# VCX1 (Vacuolar calcium ion transporter) in Saccharomyces cerevisiae

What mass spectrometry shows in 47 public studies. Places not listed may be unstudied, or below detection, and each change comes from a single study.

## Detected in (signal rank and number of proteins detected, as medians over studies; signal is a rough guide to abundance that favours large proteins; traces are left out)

colonies — no. 1200 of 2500 (1 study)
cultured cells — no. 1600 of 3700 (37 studies, middle half 1300 to 1800)

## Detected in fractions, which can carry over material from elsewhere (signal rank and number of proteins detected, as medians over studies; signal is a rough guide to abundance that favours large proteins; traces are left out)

cultured cells, vacuolar membrane — no. 63 of 2600 (1 study)
cultured cells, vacuoles — no. 230 of 2000 (1 study)
cultured cells, insoluble fraction — no. 170 of 620 (1 study)
cultured cells, 6,000 g pellet — no. 570 of 4000 (1 study)
cultured cells, mitochondria — no. 640 of 2800 (2 studies, 540 to 750)
cultured cells, 12,000 g pellet — no. 880 of 3600 (1 study)
cultured cells, 3,000 g pellet — no. 1000 of 3900 (1 study)

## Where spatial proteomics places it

vacuole — yeast cells

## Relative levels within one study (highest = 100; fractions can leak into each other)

fractions of cultured cells: carbonate-washed membranes 100, ER membranes, Rtn1 immunoisolation 54, crude membranes 47, whole 18
fractions of cultured cells: 6,000 g pellet 100, 3,000 g pellet 55, 12,000 g pellet 42, 1,000 g pellet 39, down to 24,000 g pellet 12

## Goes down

Saccharomyces cerevisiae chemostat cultures at dilution rate 0.2 per hour; nitrogen limitation (C/N 50) vs carbon limitation: 1.4× (n=2)
Saccharomyces cerevisiae W303-derived yeast cells; atg13 deletion vs wild type, both under nitrogen starvation: 1.6× (n=3)
clarified lysate of Saccharomyces cerevisiae BY4742 cells from log-phase culture; desiccated and rehydrated soluble fraction vs total lysate: quantified only in total lysate (n=3)
whole cells of Saccharomyces cerevisiae strain BY4741; oleate vs glucose as carbon source: 1.5× (n=4)

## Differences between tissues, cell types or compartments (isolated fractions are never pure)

Saccharomyces cerevisiae cells expressing Elo3 bait grown in SCD complete medium; Elo3-isolated ER membranes vs whole cell lysate: 15× higher (n=3)
Saccharomyces cerevisiae cells expressing Rtn1 bait grown in SCD complete medium; Rtn1-isolated ER membranes vs whole cell lysate: 12× higher (n=3)

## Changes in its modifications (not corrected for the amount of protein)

S13 phosphorylation (Q99385): Saccharomyces cerevisiae cells grown in synthetic dextrose complete medium; npr1 deletion vs wild type, both treated with rapamycin for 1 h: 20× lower (n=3)
S13 phosphorylation (Q99385): Saccharomyces cerevisiae wild-type cells grown in synthetic dextrose complete medium; nitrogen starvation vs exponential growth, wild type: 11× higher (n=6)
T5 phosphorylation (Q99385): Saccharomyces cerevisiae wild-type cells grown in synthetic dextrose complete medium; nitrogen starvation vs exponential growth, wild type: 2.8× lower (n=6)
T9 phosphorylation (Q99385): Saccharomyces cerevisiae wild-type cells grown in synthetic dextrose complete medium; nitrogen starvation vs exponential growth, wild type: 6.9× higher (n=6)